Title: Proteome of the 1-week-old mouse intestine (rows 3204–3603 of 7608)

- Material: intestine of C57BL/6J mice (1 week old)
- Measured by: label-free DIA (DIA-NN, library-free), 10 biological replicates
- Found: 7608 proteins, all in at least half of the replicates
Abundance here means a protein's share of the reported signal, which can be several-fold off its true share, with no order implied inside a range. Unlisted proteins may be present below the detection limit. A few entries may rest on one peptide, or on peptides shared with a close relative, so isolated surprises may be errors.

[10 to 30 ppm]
- Aarsd1, Alanyl-tRNA editing protein Aarsd1
- Abcb6, ATP-binding cassette sub-family B member 6
- Abce1, ATP-binding cassette sub-family E member 1
- Abhd11, sn-1-specific diacylglycerol lipase ABHD11
- Acp5, Tartrate-resistant acid phosphatase type 5
- Acp6, Lysophosphatidic acid phosphatase type 6
- Acyp2, Acylphosphatase-2
- Adh6a, Alcohol dehydrogenase 6A (class V)
- Agrn, Agrin
- Ajm1, Apical junction component 1 homolog
- Ak4, Adenylate kinase 4, mitochondrial
- Akap7, A-kinase anchor protein 7 isoform gamma
- Akap9, A-kinase anchor protein 9
- Ankfy1, Rabankyrin-5
- Ankrd17, Ankyrin repeat domain-containing protein 17
- Ap3d1, AP-3 complex subunit delta-1
- Appl1, DCC-interacting protein 13-alpha
- Arfgef1, Brefeldin A-inhibited guanine nucleotide-exchange protein 1
- Arhgap18, Rho GTPase-activating protein 18
- Arhgdib, Rho GDP-dissociation inhibitor 2
- Arhgef16, Rho guanine nucleotide exchange factor 16
- Arid1b, AT-rich interactive domain-containing protein 1B
- Arl1, ADP-ribosylation factor-like protein 1
- Arl8a, ADP-ribosylation factor-like protein 8A
- Arsb, Arylsulfatase B
- Arsi/Arsj, Arylsulfatase I
- Atp2b3, Calcium-transporting ATPase
- Atrx, Transcriptional regulator ATRX
- Atxn2, Ataxin-2
- Bcar1, Breast cancer anti-estrogen resistance protein 1
- Bcas3, BCAS3 microtubule associated cell migration factor
- Bin2, Bridging integrator 2
- Bloc1s4, Biogenesis of lysosome-related organelles complex 1 subunit 4
- Bod1, Biorientation of chromosomes in cell division protein 1
- Btnl2, Butyrophilin-like protein 2
- Btnl6, Butyrophilin-like 6
- Bzw2, eIF5-mimic protein 1
- C3, Complement C3
- Cab39l, Calcium-binding protein 39-like
- Camk2g, Calcium/calmodulin-dependent protein kinase type II subunit gamma
- Camsap3, Calmodulin-regulated spectrin-associated protein 3
- Cap2, Adenylyl cyclase-associated protein 2
- Cc2d1a, Coiled-coil and C2 domain-containing protein 1A
- Ccdc167, Coiled-coil domain-containing protein 167
- Ccdc51, Mitochondrial potassium channel
- Cdc123, Translation initiation factor eIF2 assembly protein
- Cdc42ep1, Cdc42 effector protein 1
- Cdh13, Cadherin-13
- Cdh5, Cadherin-5
- Cdkn2aip, CDKN2A-interacting protein
- Cdkn2b, Cyclin-dependent kinase 4 inhibitor B
- Cebpzos, Protein CEBPZOS
- Cela1, Chymotrypsin-like elastase family member 1
- Celf2, CUGBP Elav-like family member 2
- Cep170, Centrosomal protein of 170 kDa
- Cep295, Centrosomal protein of 295 kDa
- Cetn2, Centrin-2
- Chl1, Neural cell adhesion molecule L1-like protein
- Chpt1, Cholinephosphotransferase 1
- Chrne, Acetylcholine receptor subunit epsilon
- Cideb, Lipid transferase CIDEB
- Cks2, Cyclin-dependent kinases regulatory subunit 2
- Clcc1, Chloride channel CLIC-like protein 1
- Cldn3, Claudin-3
- Col6a4, Collagen alpha-4(VI) chain
- Colgalt1, Procollagen galactosyltransferase 1
- Cops5, COP9 signalosome complex subunit 5
- Coq6, Ubiquinone biosynthesis monooxygenase COQ6, mitochondrial
- Cp, Ceruloplasmin
- Cpa2, Carboxypeptidase A2
- Creb3l3, Cyclic AMP-responsive element-binding protein 3-like protein 3
- Crebbp, Histone lysine acetyltransferase CREBBP
- Creld1, Protein disulfide isomerase Creld1
- Crot, Peroxisomal carnitine O-octanoyltransferase
- Crybg2, Crystallin beta-gamma domain-containing 2
- Csnk1a1, Casein kinase I isoform alpha
- Ctnnbip1, Beta-catenin-interacting protein 1
- Cyp20a1, Cytochrome P450 20A1
- Cyp2c55, Cytochrome P450 2C55
- Cyp2c65, Cytochrome P450, family 2, subfamily c, polypeptide 65
- Cyp2c68, Cytochrome P450, family 2, subfamily c, polypeptide 68
- Dab1, Disabled homolog 1
- Dcakd, Dephospho-CoA kinase domain-containing protein
- Derl1, Derlin-1
- Dnah17, Dynein axonemal heavy chain 17
- Dnajc11, DnaJ homolog subfamily C member 11
- Dnajc13, DnaJ heat shock protein family (Hsp40) member C13
- Dnajc19, Mitochondrial import inner membrane translocase subunit TIM14
- Dnmt1, DNA (cytosine-5)-methyltransferase 1
- Dohh, Deoxyhypusine hydroxylase
- Dpm3, Dolichol-phosphate mannosyltransferase subunit 3
- Ear2, Eosinophil cationic protein 2
- Ecscr, Endothelial cell-specific chemotaxis regulator
- Ei24, Etoposide-induced protein 2.4
- Elof1, Transcription elongation factor 1 homolog
- Eng, Endoglin
- Entpd2, Ectonucleoside triphosphate diphosphohydrolase 2
- Epb41, Protein 4.1
- Epn2, Epsin-2
- Esam, Endothelial cell-selective adhesion molecule
- Evl, Ena/VASP-like protein
- Exoc1, Exocyst complex component 1
- Exoc3, Exocyst complex component 3
- Exosc10, Exosome complex component 10
- Faf1, FAS-associated factor 1
- Fam241a, Uncharacterized protein FAM241A
- Fbln2, Fibulin-2
- Fbxo30, F-box only protein 30
- Fcer1g, High affinity immunoglobulin epsilon receptor subunit gamma
- Fdx2, Ferredoxin-2, mitochondrial
- Fgb, Fibrinogen beta chain
- Fgfr1op2, FGFR1 oncogene partner 2 homolog
- Fkbp8, Peptidyl-prolyl cis-trans isomerase FKBP8
- Fyco1, FYVE and coiled-coil domain-containing protein 1
- Galc, Galactocerebrosidase
- Galnt1, Polypeptide N-acetylgalactosaminyltransferase 1
- Gatc, Glutamyl-tRNA(Gln) amidotransferase subunit C, mitochondrial
- Gcc2, GRIP and coiled-coil domain-containing protein 2
- Gga2, ADP-ribosylation factor-binding protein GGA2
- Glyctk, Glycerate kinase
- Gm5771, Predicted gene 5771
- Gmeb2, Glucocorticoid modulatory element-binding protein 2
- Gmps, GMP synthase [glutamine-hydrolyzing]
- Golph3, Golgi phosphoprotein 3
- Gorasp1, Golgi reassembly-stacking protein 1
- Gpatch11, G patch domain-containing protein 11
- Gpc1, Glypican-1
- Gskip, GSK3B-interacting protein
- Gstt2, Glutathione S-transferase theta-2
- Gtf2e1, General transcription factor IIE subunit 1
- Gtf2e2, General transcription factor IIE subunit 2
- Hck, Tyrosine-protein kinase HCK
- Hmcn2, Hemicentin-2
- Hmg20a, High mobility group protein 20A
- Hmga2, High mobility group protein HMGI-C
- Homer3, Homer protein homolog 3
- Hook1, Protein Hook homolog 1
- Hsd17b8, (3R)-3-hydroxyacyl-CoA dehydrogenase
- Hspa14, Heat shock 70 kDa protein 14
- Hspa4l, Heat shock 70 kDa protein 4L
- Ifi204, Interferon-activable protein 204
- Ift22, Intraflagellar transport protein 22 homolog
- Igfbp4, Insulin-like growth factor-binding protein 4
- Ighg1, Ig gamma-1 chain C region, membrane-bound form
- Igkv8-30, Immunoglobulin kappa chain variable 8-30
- Ipo4, Importin-4
- Ipo7, Importin-7
- Irf2bp1, Interferon regulatory factor 2-binding protein 1
- Isyna1, Inositol-3-phosphate synthase 1
- Itih4, Inter alpha-trypsin inhibitor, heavy chain 4
- Kctd5, BTB/POZ domain-containing protein KCTD5
- Kdf1, Keratinocyte differentiation factor 1
- Khk, Ketohexokinase
- Kpna1, Importin subunit alpha-5
- Kpna6, Importin subunit alpha-7
- Krt16, Keratin, type I cytoskeletal 16
- Krt17, Keratin, type I cytoskeletal 17
- Lamtor4, Ragulator complex protein LAMTOR4
- Larp1b, La ribonucleoprotein 1B
- Lars1, Leucine--tRNA ligase, cytoplasmic
- Leo1, RNA polymerase-associated protein LEO1
- Lpgat1, Acyl-CoA:lysophosphatidylglycerol acyltransferase 1
- Lrg1, Leucine-rich HEV glycoprotein
- Lrp2, Low-density lipoprotein receptor-related protein 2
- Lsr, Lipolysis-stimulated lipoprotein receptor
- Ly6c1, Lymphocyte antigen 6C1
- Lyar, Cell growth-regulating nucleolar protein
- Lyrm2, LYR motif-containing protein 2
- Macrod1, ADP-ribose glycohydrolase MACROD1
- Maip1, m-AAA protease-interacting protein 1, mitochondrial
- Man1a1, Mannosyl-oligosaccharide 1,2-alpha-mannosidase IA
- Map2, Microtubule-associated protein 2
- Map7d1, MAP7 domain-containing protein 1
- Mapre3, Microtubule-associated protein RP/EB family member 3
- Matn1, Matrilin-1
- Mecr, Enoyl-[acyl-carrier-protein] reductase, mitochondrial
- Med4, Mediator of RNA polymerase II transcription subunit 4
- Med9, Mediator of RNA polymerase II transcription subunit 9
- Meis2, Homeobox protein Meis2
- Mmp9, Matrix metalloproteinase-9
- Mogs, Mannosyl-oligosaccharide glucosidase
- Morf4l1, Mortality factor 4-like protein 1
- Mpc1, Mitochondrial pyruvate carrier 1
- Mpc2, Mitochondrial pyruvate carrier 2
- Mphosph10, U3 small nucleolar ribonucleoprotein protein MPP10
- Mrpl32, Large ribosomal subunit protein bL32m
- Mrps26, Small ribosomal subunit protein mS26
- Mrtfb, Myocardin-related transcription factor B
- Msi2, RNA-binding protein Musashi homolog 2
- Mtap, S-methyl-5'-thioadenosine phosphorylase
- Mtres1, Mitochondrial transcription rescue factor 1
- Muc16, Mucin 16
- Myo1b, Unconventional myosin-Ib
- Myo7a, Unconventional myosin-VIIa
- Naa15, N-alpha-acetyltransferase 15, NatA auxiliary subunit
- Ncln, BOS complex subunit NCLN
- Nde1, Nuclear distribution protein nudE homolog 1
- Ndel1, Nuclear distribution protein nudE-like 1
- Nelfa, Negative elongation factor A
- Ngly1, Peptide-N(4)-(N-acetyl-beta-glucosaminyl)asparagine amidase
- Nherf2, Na(+)/H(+) exchange regulatory cofactor NHE-RF2
- Nhlrc2, NHL repeat-containing protein 2
- Niban1, Protein Niban 1
- Nlrp6, NACHT, LRR and PYD domains-containing protein 6
- Nmi, N-myc-interactor
- Nop58, Nucleolar protein 58
- Npc1, NPC intracellular cholesterol transporter 1
- Nploc4, Nuclear protein localization protein 4 homolog
- Nrdc, Nardilysin
- Nub1, NEDD8 ultimate buster 1
- Opa1, Dynamin-like GTPase OPA1, mitochondrial
- Osbpl3, Oxysterol-binding protein-related protein 3
- Otud6b, Deubiquitinase OTUD6B
- P01662, Ig kappa chain V-III region ABPC 22/PC 9245
- P01734, T-cell receptor beta chain V region 3H.25
- P4ha1, Prolyl 4-hydroxylase subunit alpha-1
- Paics, Bifunctional phosphoribosylaminoimidazole carboxylase/phosphoribosylaminoimidazole succinocarboxamide synthetase
- Parp9, Protein mono-ADP-ribosyltransferase PARP9
- Parpbp, PCNA-interacting partner
- Pawr, PRKC apoptosis WT1 regulator protein
- Pbrm1, Protein polybromo-1
- Pbx1, Pre-B-cell leukemia transcription factor 1
- Pcyox1, Prenylcysteine oxidase 1
- Pdcd11, Protein RRP5 homolog
- Pde3a, cGMP-inhibited 3',5'-cyclic phosphodiesterase 3A
- Pdk2, [Pyruvate dehydrogenase (acetyl-transferring)] kinase isozyme 2, mitochondrial
- Pds5b, Sister chromatid cohesion protein PDS5 homolog B
- Pdzd2, PDZ domain-containing 2
- Pecr, Peroxisomal trans-2-enoyl-CoA reductase
- Pgpep1, Pyroglutamyl-peptidase 1
- Phf2, Lysine-specific demethylase PHF2
- Pih1d1, PIH1 domain-containing protein 1
- Pip4k2c, Phosphatidylinositol 5-phosphate 4-kinase type-2 gamma
- Pla2g4a, Cytosolic phospholipase A2
- Plaat3, Phospholipase A and acyltransferase 3
- Pmpca, Mitochondrial-processing peptidase subunit alpha
- Pnisr, Arginine/serine-rich protein PNISR
- Polb, DNA polymerase beta
- Poldip3, Polymerase delta-interacting protein 3
- Polr2c, DNA-directed RNA polymerase II subunit RPB3
- Popdc3, Popeye domain-containing protein 3
- Ppfia1, Ppfia1 protein
- Ppp1r11, E3 ubiquitin-protein ligase PPP1R11
- Ppp1r14d, Protein phosphatase 1 regulatory subunit 14D
- Ppp1r21, Protein phosphatase 1 regulatory subunit 21
- Ppp2r2a, Serine/threonine-protein phosphatase 2A 55 kDa regulatory subunit B alpha isoform
- Ppp2r5c, Serine/threonine-protein phosphatase 2A 56 kDa regulatory subunit gamma isoform
- Ppp4r2, Serine/threonine-protein phosphatase 4 regulatory subunit 2
- Prcp, Lysosomal Pro-X carboxypeptidase
- Prkaa1, 5'-AMP-activated protein kinase catalytic subunit alpha-1
- Prnp, Major prion protein
- Procr, Endothelial protein C receptor
- Prpf6, Pre-mRNA-processing factor 6
- Prpf8, Pre-mRNA-processing-splicing factor 8
- Prr15l, Proline-rich protein 15-like protein
- Psd3, PH and SEC7 domain-containing protein 3
- Psen1, Presenilin-1
- Psmb9, Proteasome subunit beta type-9
- Ptcd3, Small ribosomal subunit protein mS39
- Ptprc, Receptor-type tyrosine-protein phosphatase C
- Pycr2, Pyrroline-5-carboxylate reductase 2
- Q8WUR0, Protein C19orf12 homolog
- Rab30, Ras-related protein Rab-30
- Rab3d, Ras-related protein Rab-3D
- Rab8b, Ras-related protein Rab-8B
- Rabac1, Prenylated Rab acceptor protein 1
- Rabl6, Rab-like protein 6
- Rbbp9, Serine hydrolase RBBP9
- Rbm38, RNA-binding protein 38
- Rbm5, RNA-binding protein 5
- Rbm6, RNA-binding motif protein 6
- Rbm7, RNA-binding protein 7
- Rheb, GTP-binding protein Rheb
- Rhod, Rho-related GTP-binding protein RhoD
- Ripk3, Receptor-interacting serine/threonine-protein kinase 3
- Rnase4, Ribonuclease 4
- Rock2, Rho-associated protein kinase 2
- Rpp25l, Ribonuclease P protein subunit p25-like protein
- Rragc, Ras-related GTP-binding protein C
- Rrp15, RRP15-like protein
- Rtf1, RNA polymerase-associated protein RTF1 homolog
- Rufy3, Protein RUFY3
- Ryr1, Ryanodine receptor 1
- S100a8, Protein S100-A8
- S100b, Protein S100-B
- Sap130, Histone deacetylase complex subunit SAP130
- Sarm1, NAD(+) hydrolase SARM1
- Sart3, Spliceosome associated factor 3, U4/U6 recycling protein
- Sbds, Ribosome maturation protein SBDS
- Scaf11, SR-related CTD-associated factor 11
- Scarb1, Scavenger receptor class B member 1
- Sec23b, Protein transport protein Sec23B
- Sec63, Translocation protein SEC63 homolog
- Selenof, Selenoprotein F
- Selenos, Selenoprotein S
- Septin5, Septin-5
- Septin8, Septin-8
- Serpina6, Corticosteroid-binding globulin
- Setd7, Histone-lysine N-methyltransferase SETD7
- Sfswap, Splicing factor, suppressor of white-apricot homolog
- Sfxn1, Sideroflexin-1
- Sgf29, SAGA-associated factor 29
- Sh2b1, SH2B adapter protein 1
- Shq1, Protein SHQ1 homolog
- Shroom2, Protein Shroom2
- Sidt2, SID1 transmembrane family member 2
- Sigirr, Single Ig IL-1-related receptor
- Sil1, Nucleotide exchange factor SIL1
- Sin3a, Paired amphipathic helix protein Sin3a
- Sirt2, NAD-dependent protein deacetylase sirtuin-2
- Skic2, Superkiller complex protein 2
- Slbp, Histone RNA hairpin-binding protein
- Slc12a9, Solute carrier family 12 member 9
- Slc25a12, Electrogenic aspartate/glutamate antiporter SLC25A12, mitochondrial
- Slc27a2, Long-chain fatty acid transport protein 2
- Slc39a14, Metal cation symporter ZIP14
- Slco1b2, Solute carrier organic anion transporter family member 1B2
- Smarca4, SWI/SNF-related matrix-associated actin-dependent regulator of chromatin subfamily A member 4
- Smpd2, Sphingomyelin phosphodiesterase 2
- Smu1, WD40 repeat-containing protein SMU1
- Snca, Alpha-synuclein
- Snf8, Vacuolar-sorting protein SNF8
- Snrnp40, U5 small nuclear ribonucleoprotein 40 kDa protein
- Snrpb2, U2 small nuclear ribonucleoprotein B''
- Snx7, Sorting nexin-7
- Soat2, Sterol O-acyltransferase 2
- Spart, Spartin
- Spint2, Kunitz-type protease inhibitor 2
- Srp68, Signal recognition particle subunit SRP68
- Ssbp2, Single-stranded DNA-binding protein 2
- St14, Suppressor of tumorigenicity 14 protein homolog
- Stk25, Serine/threonine-protein kinase 25
- Strn4, Striatin-4
- Stx1b, Syntaxin-1B
- Supt5h, Transcription elongation factor SPT5
- Surf6, Surfeit locus protein 6
- Sycn, Syncollin
- Syf2, Pre-mRNA-splicing factor SYF2
- Synj1, Synaptojanin-1
- Szrd1, SUZ RNA-binding domain-containing
- Tab2, TGF-beta-activated kinase 1 and MAP3K7-binding protein 2
- Taf7, Transcription initiation factor TFIID subunit 7
- Tbc1d5, TBC1 domain family member 5
- Tceal5, Transcription elongation factor A protein-like 5
- Terf2ip, Telomeric repeat-binding factor 2-interacting protein 1
- Tex264, Testis-expressed protein 264 homolog
- Thap11, THAP domain-containing protein 11
- Thoc7, THO complex subunit 7 homolog
- Thop1, Thimet oligopeptidase
- Thumpd3, tRNA (guanine(6)-N(2))-methyltransferase THUMP3
- Timm50, Mitochondrial import inner membrane translocase subunit TIM50
- Tln2, Talin-2
- Tmco1, Calcium load-activated calcium channel
- Tmem123, Porimin
- Tmem258, Dolichyl-diphosphooligosaccharide--protein glycosyltransferase subunit TMEM258
- Tmem33, Transmembrane protein 33
- Tmod2, Tropomodulin-2
- Tnfaip8, Tumor necrosis factor alpha-induced protein 8
- Tox4, TOX high mobility group box family member 4
- Tpmt, Thiopurine S-methyltransferase
- Tprn, Taperin
- Tpx2, Targeting protein for Xklp2
- Trip4, Activating signal cointegrator 1
- Trmt5, tRNA (guanine(37)-N(1))-methyltransferase
- Tsnax, Translin-associated protein X
- Tssc4, U5 small nuclear ribonucleoprotein TSSC4
- Ttc38, Tetratricopeptide repeat protein 38
- Ttc4, Tetratricopeptide repeat protein 4
- Tubb3, Tubulin beta-3 chain
- Txndc15, Thioredoxin domain-containing protein 15
- Txndc9, Thioredoxin domain-containing protein 9
- Ube2c, Ubiquitin-conjugating enzyme E2 C
- Ube2d2b, Ubiquitin-conjugating enzyme E2 D2B
- Ubl7, Ubiquitin-like protein 7
- Ubp1, Upstream-binding protein 1
- Uck1, Uridine-cytidine kinase 1
- Uevld, Ubiquitin-conjugating enzyme E2 variant 3
- Ufl1, E3 UFM1-protein ligase 1
- Uqcr11, Cytochrome b-c1 complex subunit 10
- Urod, Uroporphyrinogen decarboxylase
- Usp15, Ubiquitin carboxyl-terminal hydrolase 15
- Usp4, Ubiquitin carboxyl-terminal hydrolase 4
- Usp47, Ubiquitin carboxyl-terminal hydrolase 47
- Vmn2r86, Vomeronasal 2, receptor 86
- Vps26b, Vacuolar protein sorting-associated protein 26B
- Wdr43, WD repeat-containing protein 43
- Wdr77, Methylosome protein WDR77
- Wipf2, WAS/WASL-interacting protein family member 2
- Wipf3, WAS/WASL-interacting protein family member 3
- Wnk1, Serine/threonine-protein kinase WNK1
- Yes1, Tyrosine-protein kinase Yes
- Yipf3, Protein YIPF3
- Yipf5, Protein YIPF5
- Yy1, Transcriptional repressor protein YY1
- Zbtb7a, Zinc finger and BTB domain-containing protein 7A
- Zc3h14, Zinc finger CCCH domain-containing protein 14
- Zc3hav1, Zinc finger CCCH-type antiviral protein 1
- Zkscan3, Zinc finger protein with KRAB and SCAN domains 3
- Zmpste24, CAAX prenyl protease 1 homolog
- Znf638, Zinc finger protein 638